# Type II inositol 1,4,5-trisphosphate 5-phosphatase (Inpp5b) in Mus musculus

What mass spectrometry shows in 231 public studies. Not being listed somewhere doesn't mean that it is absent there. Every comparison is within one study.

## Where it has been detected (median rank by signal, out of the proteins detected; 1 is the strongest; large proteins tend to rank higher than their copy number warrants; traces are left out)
- glomeruli: no. 1000 of 9700 (1 study)
- naive CD4+ T cells: no. 800 of 4200 (2 studies, 600 to 990)
- liver endothelial cells: no. 820 of 4100 (1 study)
- activated CD4+ T cells: no. 970 of 4600 (2 studies, 860 to 1100)
- blood basophils: no. 900 of 3700 (1 study)
- mesangial cells: no. 900 of 3500 (1 study)
- liver sinusoidal endothelial cells: no. 1300 of 6500 (1 study)
- lymph node T cells: no. 1400 of 7000 (1 study)
- glomerular endothelial cells: no. 1200 of 4000 (1 study)
- kidney glomerulus: no. 1700 of 8800 (1 study)
- mast cells: no. 1500 of 6600 (1 study)
- Th2 cells: no. 1600 of 7200 (2 studies, 1000 to 2200)
- Th17 cells: no. 1500 of 6000 (1 study)
- reticulocytes: no. 880 of 2000 (1 study)
- naive CD8+ T cells: no. 1300 of 4700 (2 studies, 1000 to 1700)
- peritoneal macrophages: no. 1600 of 6800 (1 study)
- natural killer cells: no. 1400 of 4600 (2 studies, 990 to 1700)
- N9 microglia: no. 1600 of 6300 (1 study)
- Hepa 1-6 cells: no. 1800 of 7800 (1 study)
- blood progenitor cells: no. 2000 of 8300 (1 study)
- activated splenocytes: no. 1500 of 5000 (1 study)
- glomerulus: no. 1600 of 5100 (2 studies, 1500 to 1700)
- CD4+ T cells: no. 2000 of 6600 (8 studies, middle half 1400 to 2800)
- spleen T cells: no. 1400 of 3300 (1 study)
- cytotoxic T cells: no. 2000 of 6600 (5 studies, 1700 to 2600)
- intestine: no. 1700 of 4500 (3 studies, 1600 to 4800)
- lung: no. 2000 of 6300 (15 studies, middle half 1200 to 2400)
- CD8+ T cells: no. 2100 of 6800 (10 studies, middle half 1700 to 2500)
- bone marrow neutrophils: no. 1700 of 4000 (3 studies, 1500 to 2200)
- T cells: no. 2100 of 6100 (3 studies, 1300 to 3000)
- spinal cord macrophages: no. 2500 of 8400 (1 study)
- Ba/F3 cells: no. 2000 of 5300 (2 studies, 1400 to 2600)
- induced regulatory T cells: no. 1700 of 3800 (1 study)
- alveolar type 2 cells: no. 1700 of 3700 (1 study)
- bone marrow inflammatory monocytes: no. 2300 of 6700 (1 study)
- cortical astrocytes: no. 2300 of 6500 (1 study)
- γδT17 cells: no. 2200 of 6100 (1 study)
- MH22a cells: no. 2300 of 6300 (1 study)
- blood myeloid cells: no. 2300 of 6000 (1 study)
- lung neutrophils: no. 1900 of 4000 (2 studies)
- bone marrow: no. 2600 of 7600 (2 studies, 2500 to 2700)
- marginal zone B cells: no. 2100 of 4900 (1 study)
- splenic marginal zone B cells: no. 2100 of 4900 (1 study)
- thymus: no. 2700 of 7800 (3 studies, 1400 to 3400)
- ML-1 cells: no. 2600 of 7100 (1 study)
- preMegE bone marrow progenitors: no. 2000 of 4200 (1 study)
- kidney tubules: no. 2500 of 6100 (2 studies, 2300 to 2800)
- testis: no. 2600 of 6600 (6 studies, 1400 to 3800)
- retina: no. 2800 of 7500 (2 studies, 2500 to 3100)
- lung tumor: no. 2500 of 5500 (1 study)
- embryo head: no. 2900 of 7400 (1 study)
- spleen B cells: no. 2600 of 5900 (2 studies, 1500 to 3600)
- spermatocytes: no. 2900 of 7000 (1 study)
- MutuDC cells: no. 2800 of 6400 (1 study)
- peritoneal mast cells: no. 2400 of 4700 (1 study)
- preCFU-E bone marrow progenitors: no. 2300 of 4400 (1 study)
- kidney: no. 2700 of 5900 (17 studies, middle half 1900 to 3400)
- MIN6 cells: no. 3200 of 8300 (1 study)
- T-cell blasts: no. 2300 of 4100 (1 study)
- NSC-34 cells: no. 2900 of 6300 (1 study)
- spleen: no. 3000 of 7000 (10 studies, middle half 2100 to 3500)
- cancer-associated fibroblasts: no. 2700 of 5500 (1 study)
- B16-F10 cells: no. 3200 of 7400 (1 study)
- AML cells: no. 2800 of 5600 (1 study)
- striatum: no. 3400 of 7800 (3 studies, 750 to 4100)
- lineage-negative bone marrow cells: no. 2500 of 4000 (1 study)
- spermatogonia: no. 3000 of 5900 (2 studies, 2100 to 3900)
- B cells: no. 3200 of 6800 (2 studies, 2900 to 3600)
- ovary: no. 3300 of 6900 (2 studies, 2700 to 4000)
- colon epithelial cells: no. 3500 of 7700 (1 study)
- IMG microglial cells: no. 3600 of 7700 (2 studies, 3400 to 3900)
- E0771 cells: no. 3200 of 6000 (1 study)
- activated B cells: no. 3700 of 7800 (2 studies, 3300 to 4100)
- liver: no. 3300 of 6000 (32 studies, middle half 2600 to 3800)
- pancreas: no. 3700 of 7400 (2 studies, 2900 to 4600)
- bone marrow-derived macrophages: no. 3500 of 6400 (4 studies, 1300 to 3800)
- midbrain: no. 3100 of 5100 (1 study)
- cultured microglia: no. 3700 of 7000 (1 study)
- pancreatic islets: no. 4100 of 8500 (2 studies, 4000 to 4100)
- colon: no. 3400 of 5800 (2 studies, 1300 to 5500)
- subcutaneous adipose tissue: no. 4100 of 8700 (1 study)
- femur: no. 3500 of 6200 (1 study)
- embryonic stem cells: no. 3800 of 7200 (7 studies, 3000 to 4900)
- spinal cord neural stem cells: no. 3300 of 5400 (1 study)
- embryonic fibroblasts: no. 3800 of 6800 (7 studies, 120 to 4600)
- preosteoclasts: no. 3400 of 5600 (1 study)
- immortalized bone marrow-derived macrophages: no. 3300 of 5100 (1 study)
- fibroblasts: no. 4100 of 7900 (1 study)
- hematopoietic progenitor cells: no. 3700 of 6600 (1 study)
- paw skin: no. 3800 of 6900 (2 studies, 3700 to 3900)
- visceral adipose tissue: no. 4300 of 8700 (1 study)
- forearm bone: no. 3700 of 6400 (1 study)
- ileum: no. 3600 of 6100 (1 study)
- thalamus: no. 4400 of 8800 (1 study)
- cerebral cortex: no. 4200 of 7700 (2 studies, 3800 to 4600)
- BV-2 cells: no. 4100 of 7100 (2 studies, 3100 to 5000)
- hippocampus: no. 4100 of 7300 (5 studies, 2600 to 5200)
- microglia: no. 4500 of 8500 (2 studies, 3500 to 5500)
- pelvis: no. 3900 of 6100 (1 study)
- brain: no. 4100 of 6900 (9 studies, middle half 3400 to 4400)
- podocytes: no. 4300 of 7400 (1 study)
- forebrain: no. 4300 of 7600 (1 study)
- small intestine: no. 3900 of 6000 (2 studies, 3600 to 4200)
- brown adipose tissue: no. 4200 of 7000 (2 studies, 4000 to 4500)
- BMA3.1A7 cells: no. 3800 of 5500 (1 study)
- posterior presomitic mesoderm: no. 4500 of 7400 (1 study)
- primary neurons: no. 5100 of 9200 (1 study)
- somites: no. 4600 of 7500 (1 study)
- hepatocytes: no. 4600 of 7700 (2 studies, 4000 to 5300)
- round spermatids: no. 4400 of 7000 (1 study)
- anterior presomitic mesoderm: no. 4600 of 7500 (1 study)
- NIH-3T3 cells: no. 4500 of 6800 (2 studies, 4400 to 4700)
- thoracic aorta: no. 5000 of 7900 (1 study)
- hepatoma cells: no. 5200 of 8600 (1 study)
- cortical neurons: no. 5200 of 8600 (1 study)
- stomach: no. 5200 of 7700 (2 studies, 4600 to 5700)

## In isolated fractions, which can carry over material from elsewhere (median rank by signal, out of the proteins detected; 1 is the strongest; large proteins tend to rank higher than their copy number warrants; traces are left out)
- striatum, synaptosomes: no. 790 of 7800 (1 study)
- bone marrow, cytoplasm: no. 1700 of 8000 (1 study)
- bone marrow neutrophils, neutrophil extracellular traps: no. 1400 of 4600 (1 study)

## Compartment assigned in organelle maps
- cytoplasm: liver

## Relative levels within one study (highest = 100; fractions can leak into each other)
- mesangial cells 100, glomerular endothelial cells 72, podocytes 6
- kidney 100, liver 70, brain 50
- kidney 100, liver 56, brain 43
- lung 100, bone marrow 84, spleen 75, kidney 64, down to brain 19
- fractions of neural stem cells: cytosol 100, whole 61, nucleus 45

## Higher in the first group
- anti-IgM (40 h) vs naive, in B cells purified from lymph nodes of adult C57BL/6 mice: 2.1× (n=3)
- anti-IgM + anti-CD40 (40 h) vs naive, in B cells purified from lymph nodes of adult C57BL/6 mice: 1.9× (n=3)
- anti-IgM + anti-CD40 + IL-4 (40 h) vs naive, in B cells purified from lymph nodes of adult C57BL/6 mice: 1.7× (n=3)
- anti-IgM + IL-4 (40 h) vs naive, in B cells purified from lymph nodes of adult C57BL/6 mice: 1.9× (n=3)
- LPS (48 h) vs untreated, wild type, in bone marrow-derived macrophages from mice: 2.4× (n=3)
- LPS (10 ng/ml, 24 h) vs untreated, in bone marrow-derived macrophages differentiated in vitro with M-CSF from C57BL/6J mice: 1.7× (n=4)
- medium from Atg7 knockout adipocytes vs medium from wild type adipocytes, both on high-fat diet, in medium conditioned for 24 h by gonadal white adipose tissue adipocytes from high-fat-diet-fed mice: 1.5× (n=4)
- differentiated enterocyte-like state (Wnt inhibition with IWP-2) vs crypt-like state (Wnt stimulation with CHIR99021), in mini-gut organoids grown from mouse Lgr5+ intestinal stem cells in Matrigel: 4.7× (n=3)
- differentiated (Wnt inhibition, IWP-2) vs crypt-like (Wnt stimulation, CHIR99021), in mini-gut organoids grown in Matrigel from mouse Lgr5+ intestinal stem cells: 4.7× (n=3)
- 4 weeks vs 1 week of age, in kidney of C57BL/6J mice: 1.9× (n=10)
- Neisseria OMVs (50 µg/mL, 24 h) vs PBS, in mouse macrophages in culture: 2× (n=3)
- CpG vs mock, in MutuDC dendritic cell line from mouse: 1.9× (n=3)
- Ube2h conditional knockout vs wild type, in sorted blood reticulocytes of mice: 1.5× (n=3)
- Ube2h conditional knockout (Vav1-Cre) vs wild type, in sorted blood reticulocytes of mice: 1.8× (n=3)
- HDAC1 knockout vs wild type, under classical Th2 polarisation, in in vitro polarised CD4+ T cells from spleen and lymph nodes of mice: 1.4× (n=4)
- HDAC1 knockout vs wild type, under pathogenic Th2 polarisation, in in vitro polarised CD4+ T cells from spleen and lymph nodes of mice: 1.3× (n=3)

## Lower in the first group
- CD3/CD28 stimulation for 48 h vs not stimulated, Foxk1 knockout, in CD8+ T cells from wild-type mice: 1.6× (n=4)
- wild-type C. rodentium-attached cells (6 dpi) vs uninfected, in EpCAM+ colonic epithelial cells sorted from distal colon of C57BL/6 mice: 1.7× (n=3)
- CRM12 C. rodentium-attached cells (6 dpi) vs uninfected, in EpCAM+ colonic epithelial cells sorted from distal colon of C57BL/6 mice: 1.7× (n=3)
- CYLD-deficient vs wild-type, day 3 of reprogramming, in mouse embryonic fibroblasts and early iPSC colonies during reprogramming with Yamanaka factors: 2.9× (n=3)
- CYLD-deficient vs wild-type, day 4 of reprogramming, in mouse embryonic fibroblasts and early iPSC colonies during reprogramming with Yamanaka factors: 2.1× (n=3)
- day 3 vs day 0 of reprogramming, CYLD-deficient, in mouse embryonic fibroblasts and early iPSC colonies during reprogramming with Yamanaka factors: 1.8× (n=3)
- 96 h vs 0 h, in mouse embryonic stem cell-derived gastruloids: 1.7× (n=3)
- 6-AN/Cys@ZIF-8 (24 h) vs untreated, in mouse Hepa1-6 hepatoma cells: 2.2× (n=4)
- early pachytene vs zygotene spermatocytes, in sorted male germ cells from mouse testis: 1.5× (n=3)

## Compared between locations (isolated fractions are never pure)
- kidney vs brain, in Mus musculus: 2× higher (n=2)
- kidney vs brain, in Mus musculus: 2.3× higher (n=2)
- liver vs brain, in Mus musculus: 1.4× higher (n=2)
- lung vs liver, ZT7, in Mus musculus nuclear extract: 2.6× higher (n=3)
- nucleus vs cytosol, in mouse neural stem cells: 2.2× lower (n=4)
- sorted mast cells vs total peritoneal exudate cells, in Mus musculus: 4.4× higher (n=6)
- podocytes vs endothelial cells, in Mus musculus: 10× lower (n=5)
- TIS vs parental cell lysate, in Mus musculus T-cell blasts: 8.1× lower (n=3)

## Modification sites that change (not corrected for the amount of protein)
- Y341 phosphotyrosine (Q8K337): Fgfr2 lacking exon 18 vs full-length Fgfr2, in mouse NMuMG mammary epithelial cells stably expressing the indicated construct: 2.3× lower (n=3)